YKL023W – Uncharacterized protein YKL023W in Saccharomyces cerevisiae

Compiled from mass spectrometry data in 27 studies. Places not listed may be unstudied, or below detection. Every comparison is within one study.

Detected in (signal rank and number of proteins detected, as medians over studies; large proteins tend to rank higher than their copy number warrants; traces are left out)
  cultured cells [no. 2300 of 3900 (17 studies, middle half 1900 to 2700)]

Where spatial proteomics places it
  cytosol [yeast cells]

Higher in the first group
  Saccharomyces cerevisiae chemostat cultures at dilution rate 0.2 per hour | nitrogen limitation (C/N 50) vs carbon limitation | 1.5-fold (n=2)
  Saccharomyces cerevisiae chemostat cultures at dilution rate 0.2 per hour | nitrogen limitation (C/N 115) vs carbon limitation | 1.9-fold (n=2)
  exponentially growing Saccharomyces cerevisiae W303 cells in YEPD medium at 25 °C | ubc4 deletion vs wild type | 1.3-fold (n=3)
  whole-cell homogenate of Saccharomyces cerevisiae (strain SSY122) cells grown in SCD medium | 2 ug/ml tunicamycin (3 h) vs untreated | 1.9-fold (n=3)
  haploid Saccharomyces cerevisiae cells grown in SCD medium | prior heat shock vs no heat shock, 1 h glucose starvation | 1.8-fold (n=4)

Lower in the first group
  soluble fraction of Saccharomyces cerevisiae cultures | 42 °C for 30 min then recovery at 25 °C vs 25 °C | 9.7-fold (n=3)
  clarified lysate of Saccharomyces cerevisiae BY4742 cells from log-phase culture | desiccated and rehydrated soluble fraction vs total lysate | 3.2-fold (n=3)

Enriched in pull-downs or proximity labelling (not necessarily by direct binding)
  anti-HA pull-downs from Saccharomyces cerevisiae cell lysates | HA-PUB1 WT pull-down vs background control pull-down | 3.9-fold (n=5)
  Saccharomyces cerevisiae eIF2A-TAP strain with catalytic-dead Xrn1 (D206A), grown in YPGlu medium | eIF2A-TAP pull-down vs total lysate input | quantified only in eIF2A pull-down (n=6)
  Xrn1-TAP affinity purifications from Saccharomyces cerevisiae (BY4741 background) vs total cell extracts of Saccharomyces cerevisiae Xrn1-TAP strain (BY4741 background) | Xrn1-TAP eluate vs total cell extract, post-diauxic shift | quantified only in Xrn1-TAP eluate (n=3)

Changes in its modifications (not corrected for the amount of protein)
  S155 phosphorylation (P36103): Saccharomyces cerevisiae cells grown in synthetic dextrose complete medium | rapamycin for 1 h vs untreated, in npr1 deletion cells | 1.7-fold higher (n=3)
  S155 phosphorylation (P36103): Saccharomyces cerevisiae cells grown in SD medium | 8 days of starvation vs exponential growth, both untreated | quantified only in day 8 untreated (n=3)
  S224 phosphorylation (P36103): Saccharomyces cerevisiae wild-type cells grown in synthetic dextrose complete medium | nitrogen starvation vs exponential growth, wild type | 2.6-fold higher (n=6)
  S47 phosphorylation (P36103): Saccharomyces cerevisiae cells grown in SD medium | 8 days of starvation vs exponential growth, both untreated | quantified only in day 8 untreated (n=3)